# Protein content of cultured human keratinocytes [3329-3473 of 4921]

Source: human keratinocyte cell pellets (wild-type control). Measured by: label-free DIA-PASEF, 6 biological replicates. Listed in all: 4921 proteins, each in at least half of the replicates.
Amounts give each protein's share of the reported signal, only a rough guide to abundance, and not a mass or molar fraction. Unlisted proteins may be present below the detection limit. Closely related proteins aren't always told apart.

Vacuolar ATPase assembly protein VMA12 (VMA12) [Q8N511]: 24 ppm; L-2-hydroxyglutarate dehydrogenase, mitochondrial (L2HGDH) [Q9H9P8]: 24 ppm; Large ribosomal subunit protein uL14m (MRPL14) [Q6P1L8]: 24 ppm; E3 ubiquitin-protein ligase RNF14 (RNF14) [Q9UBS8]: 24 ppm, seen in 5 of 6; Alpha-N-acetylglucosaminidase (NAGLU) [P54802]: 24 ppm, seen in 5 of 6; NADH dehydrogenase [ubiquinone] 1 beta subcomplex subunit 1 (NDUFB1) [O75438]: 24 ppm, seen in 5 of 6; Protein-glutamine gamma-glutamyltransferase K (TGM1) [P22735]: 24 ppm, seen in 5 of 6; Phosphorylated adapter RNA export protein (PHAX) [Q9H814]: 24 ppm; Kinesin-like protein KIF3A (KIF3A) [Q9Y496]: 24 ppm, seen in 5 of 6; UDP-glucuronic acid decarboxylase 1 (UXS1) [Q8NBZ7]: 24 ppm; Jupiter microtubule associated homolog 2 (JPT2) [Q9H910]: 24 ppm; TOM1-like protein 2 (TOM1L2) [Q6ZVM7]: 24 ppm; Peptidyl-prolyl cis-trans isomerase E (PPIE) [Q9UNP9]: 24 ppm; Cleavage and polyadenylation specificity factor subunit 1 (CPSF1) [Q10570]: 24 ppm.
Dynamin-binding protein (DNMBP) [Q6XZF7]: 24 ppm, seen in 5 of 6; rRNA N(6)-adenosine-methyltransferase METTL5 (METTL5) [Q9NRN9]: 23 ppm; DNA (cytosine-5)-methyltransferase 1 (DNMT1) [P26358]: 23 ppm, seen in 5 of 6; Receptor-type tyrosine-protein phosphatase alpha (PTPRA) [P18433]: 23 ppm; Parathymosin (PTMS) [P20962]: 23 ppm, seen in 5 of 6; Actin-histidine N-methyltransferase (SETD3) [Q86TU7]: 23 ppm; Sterol O-acyltransferase 1 (SOAT1) [P35610]: 23 ppm; Gamma-aminobutyric acid receptor-associated protein-like 2 (GABARAPL2) [P60520]: 23 ppm; Ubiquitin-like protein 4A (UBL4A) [P11441]: 23 ppm; Glutaminyl-peptide cyclotransferase-like protein (QPCTL) [Q9NXS2]: 23 ppm; Microfibrillar-associated protein 1 (MFAP1) [P55081]: 23 ppm; Shootin-1 (SHTN1) [A0MZ66]: 23 ppm; TBC1 domain family member 4 (TBC1D4) [O60343]: 23 ppm; Ribonuclease P protein subunit p20 (POP7) [O75817]: 23 ppm, seen in 5 of 6.
Glutamine-dependent NAD(+) synthetase (NADSYN1) [Q6IA69]: 23 ppm, seen in 5 of 6; Rab GTPase-binding effector protein 1 (RABEP1) [Q15276]: 23 ppm; Arf-GAP with Rho-GAP domain, ANK repeat and PH domain-containing protein 1 (ARAP1) [Q96P48]: 23 ppm, seen in 5 of 6; MMS19 nucleotide excision repair protein homolog (MMS19) [Q96T76]: 23 ppm; Inositol 1,4,5-trisphosphate receptor-interacting protein (ITPRIP) [Q8IWB1]: 23 ppm, seen in 5 of 6; Cytokine receptor-like factor 3 (CRLF3) [Q8IUI8]: 23 ppm; Zinc finger CCHC domain-containing protein 8 (ZCCHC8) [Q6NZY4]: 23 ppm; Serpin B7 (SERPINB7) [O75635]: 23 ppm; Protein AATF (AATF) [Q9NY61]: 23 ppm; Centromere/kinetochore protein zw10 homolog (ZW10) [O43264]: 23 ppm; TATA element modulatory factor (TMF1) [P82094]: 23 ppm; InaD-like protein (PATJ) [Q8NI35]: 23 ppm; U3 small nucleolar RNA-associated protein 6 homolog (UTP6) [Q9NYH9]: 23 ppm; Oxysterol-binding protein-related protein 9 (OSBPL9) [Q96SU4]: 23 ppm.
Ubiquitin carboxyl-terminal hydrolase 24 (USP24) [Q9UPU5]: 23 ppm; Synaptotagmin-like protein 1 (SYTL1) [Q8IYJ3]: 23 ppm; Cytochrome b-c1 complex subunit 9 (UQCR10) [Q9UDW1]: 23 ppm, seen in 5 of 6; Ribosome biogenesis protein NSA2 homolog (NSA2) [O95478]: 23 ppm; E3 ubiquitin-protein ligase BRE1A (RNF20) [Q5VTR2]: 23 ppm, seen in 5 of 6; Protein IWS1 homolog (IWS1) [Q96ST2]: 23 ppm, seen in 5 of 6; Bromodomain adjacent to zinc finger domain protein 1A (BAZ1A) [Q9NRL2]: 23 ppm; DnaJ homolog subfamily C member 21 (DNAJC21) [Q5F1R6]: 23 ppm, seen in 5 of 6; F-BAR domain only protein 2 (FCHO2) [Q0JRZ9]: 23 ppm; Protocadherin Fat 2 (FAT2) [Q9NYQ8]: 23 ppm, seen in 5 of 6; Lipid scramblase CLPTM1L (CLPTM1L) [Q96KA5]: 23 ppm; tRNA endonuclease ANKZF1 (ANKZF1) [Q9H8Y5]: 23 ppm, seen in 5 of 6; Protein misato homolog 1 (MSTO1) [Q9BUK6]: 23 ppm; La-related protein 7 (LARP7) [Q4G0J3]: 23 ppm, seen in 5 of 6.
Vacuolar protein sorting-associated protein 53 homolog (VPS53) [Q5VIR6]: 23 ppm; Carbonic anhydrase 12 (CA12) [O43570]: 23 ppm, seen in 5 of 6; RNA-binding protein 6 (RBM6) [P78332]: 23 ppm; CCA tRNA nucleotidyltransferase 1, mitochondrial (TRNT1) [Q96Q11]: 23 ppm; Exosome complex component RRP42 (EXOSC7) [Q15024]: 23 ppm; Interleukin-1 receptor-associated kinase 4 (IRAK4) [Q9NWZ3]: 23 ppm, seen in 5 of 6; Replication factor C subunit 5 (RFC5) [P40937]: 23 ppm, seen in 5 of 6; GPI-anchor transamidase component PIGU (PIGU) [Q9H490]: 23 ppm; Low density lipoprotein receptor adapter protein 1 (LDLRAP1) [Q5SW96]: 23 ppm; Branched-chain alpha-ketoacid dehydrogenase kinase (BCKDK) [O14874]: 23 ppm, seen in 5 of 6; Pannexin-1 (PANX1) [Q96RD7]: 23 ppm; Rho guanine nucleotide exchange factor 10 (ARHGEF10) [O15013]: 23 ppm; Vacuolar protein sorting-associated protein 51 homolog (VPS51) [Q9UID3]: 23 ppm; Leucine carboxyl methyltransferase 1 (LCMT1) [Q9UIC8]: 23 ppm, seen in 5 of 6.
Peptidyl-prolyl cis-trans isomerase FKBP14 (FKBP14) [Q9NWM8]: 23 ppm; NADH dehydrogenase [ubiquinone] 1 alpha subcomplex subunit 11 (NDUFA11) [Q86Y39]: 23 ppm; Vesicle-associated membrane protein 7 (VAMP7) [P51809]: 23 ppm; NmrA-like family domain-containing protein 1 (NMRAL1) [Q9HBL8]: 23 ppm, seen in 5 of 6; E3 ubiquitin-protein ligase LRSAM1 (LRSAM1) [Q6UWE0]: 23 ppm; GPI ethanolamine phosphate transferase 3, catalytic subunit (PIGO) [Q8TEQ8]: 23 ppm, seen in 5 of 6; WW domain-binding protein 2 (WBP2) [Q969T9]: 23 ppm, seen in 5 of 6; Mitochondrial antiviral-signaling protein (MAVS) [Q7Z434]: 23 ppm; Polyamine-transporting ATPase 13A2 (ATP13A2) [Q9NQ11]: 23 ppm, seen in 5 of 6; Integrin-linked kinase-associated serine/threonine phosphatase 2C (ILKAP) [Q9H0C8]: 23 ppm; Striatin-4 (STRN4) [Q9NRL3]: 23 ppm; 2'-5'-oligoadenylate synthase 2 (OAS2) [P29728]: 23 ppm; N-sulphoglucosamine sulphohydrolase (SGSH) [P51688]: 23 ppm; Phosducin-like protein (PDCL) [Q13371]: 22 ppm, seen in 5 of 6.
Exosome complex component CSL4 (EXOSC1) [Q9Y3B2]: 22 ppm; Serpin B3 (SERPINB3) [P29508]: 22 ppm; COP9 signalosome complex subunit 7b (COPS7B) [Q9H9Q2]: 22 ppm; Torsin-1B (TOR1B) [O14657]: 22 ppm; Heme oxygenase 1 (HMOX1) [P09601]: 22 ppm; Ribose-5-phosphate isomerase (RPIA) [P49247]: 22 ppm; Chromodomain-helicase-DNA-binding protein 2 (CHD2) [O14647]: 22 ppm, seen in 5 of 6; F-box/LRR-repeat protein 18 (FBXL18) [Q96ME1]: 22 ppm; Integrator complex subunit 3 (INTS3) [Q68E01]: 22 ppm; U6 snRNA-associated Sm-like protein LSm8 (LSM8) [O95777]: 22 ppm; Testis-expressed protein 2 (TEX2) [Q8IWB9]: 22 ppm, seen in 5 of 6; Ceramide synthase 6 (CERS6) [Q6ZMG9]: 22 ppm, seen in 5 of 6; Desmocollin-2 (DSC2) [Q02487]: 22 ppm; Transcription elongation factor SPT6 (SUPT6H) [Q7KZ85]: 22 ppm.
DNA damage-binding protein 2 (DDB2) [Q92466]: 22 ppm; A-kinase anchor protein 17A (AKAP17A) [Q02040]: 22 ppm, seen in 5 of 6; Chromobox protein homolog 5 (CBX5) [P45973]: 22 ppm; Exosome complex component RRP4 (EXOSC2) [Q13868]: 22 ppm; Protein POF1B (POF1B) [Q8WVV4]: 22 ppm; Formin-binding protein 4 (FNBP4) [Q8N3X1]: 22 ppm, seen in 5 of 6; F-box-like/WD repeat-containing protein TBL1XR1 (TBL1XR1) [Q9BZK7]: 22 ppm, seen in 5 of 6; Sodium- and chloride-dependent creatine transporter 1 (SLC6A8) [P48029]: 22 ppm; Galectin-8 (LGALS8) [O00214]: 22 ppm, seen in 5 of 6; Zinc finger HIT domain-containing protein 2 (ZNHIT2) [Q9UHR6]: 22 ppm, seen in 5 of 6; Gasdermin-A (GSDMA) [Q96QA5]: 22 ppm; GDH/6PGL endoplasmic bifunctional protein (H6PD) [O95479]: 22 ppm; Nischarin (NISCH) [Q9Y2I1]: 22 ppm, seen in 5 of 6; A disintegrin and metalloproteinase with thrombospondin motifs 1 (ADAMTS1) [Q9UHI8]: 22 ppm.
Lipid droplet-associated hydrolase (LDAH) [Q9H6V9]: 22 ppm; Charged multivesicular body protein 6 (CHMP6) [Q96FZ7]: 22 ppm; Armadillo repeat-containing protein 8 (ARMC8) [Q8IUR7]: 22 ppm; Golgi to ER traffic protein 4 homolog (GET4) [Q7L5D6]: 22 ppm; Semaphorin-3F (SEMA3F) [Q13275]: 22 ppm; Solute carrier family 12 member 2 (SLC12A2) [P55011]: 22 ppm; DnaJ homolog subfamily B member 9 (DNAJB9) [Q9UBS3]: 22 ppm, seen in 4 of 6; Cyclin-dependent kinase 7 (CDK7) [P50613]: 22 ppm; Protein kinase C iota type (PRKCI) [P41743]: 22 ppm; Bromodomain-containing protein 4 (BRD4) [O60885]: 22 ppm, seen in 5 of 6; Adenylyl cyclase-associated protein 2 (CAP2) [P40123]: 22 ppm; NADH dehydrogenase [ubiquinone] iron-sulfur protein 6, mitochondrial (NDUFS6) [O75380]: 22 ppm; Ran-binding protein 10 (RANBP10) [Q6VN20]: 22 ppm, seen in 5 of 6; Small ribosomal subunit protein uS14m (MRPS14) [O60783]: 22 ppm.
EKC/KEOPS complex subunit TP53RK (TP53RK) [Q96S44]: 22 ppm, seen in 5 of 6; Trafficking protein particle complex subunit 6B (TRAPPC6B) [Q86SZ2]: 22 ppm; Kinesin-like protein KIF14 (KIF14) [Q15058]: 22 ppm, seen in 5 of 6; Aladin (AAAS) [Q9NRG9]: 22 ppm, seen in 5 of 6; cAMP-dependent protein kinase type I-beta regulatory subunit (PRKAR1B) [P31321]: 22 ppm, seen in 5 of 6; Coiled-coil domain-containing protein 134 (CCDC134) [Q9H6E4]: 22 ppm, seen in 5 of 6; Conserved oligomeric Golgi complex subunit 4 (COG4) [Q9H9E3]: 22 ppm; Dynactin subunit 5 (DCTN5) [Q9BTE1]: 22 ppm; RNA-binding protein 26 (RBM26) [Q5T8P6]: 22 ppm; Iron-sulfur clusters transporter ABCB7, mitochondrial (ABCB7) [O75027]: 22 ppm; BAG family molecular chaperone regulator 5 (BAG5) [Q9UL15]: 22 ppm; RUN and FYVE domain-containing protein 2 (RUFY2) [Q8WXA3]: 22 ppm; UDP-glucuronosyltransferase 1A6 (UGT1A6) [P19224]: 22 ppm, seen in 5 of 6; CAP-Gly domain-containing linker protein 2 (CLIP2) [Q9UDT6]: 22 ppm.
Phosphatidylinositol 4-phosphate 3-kinase C2 domain-containing subunit alpha (PIK3C2A) [O00443]: 22 ppm; Microtubule-associated serine/threonine-protein kinase 4 (MAST4) [O15021]: 22 ppm, seen in 5 of 6; Galectin-related protein (LGALSL) [Q3ZCW2]: 22 ppm; FHF complex subunit HOOK interacting protein 2A (FHIP2A) [Q5W0V3]: 22 ppm; THO complex subunit 5 (THOC5) [Q13769]: 22 ppm, seen in 5 of 6.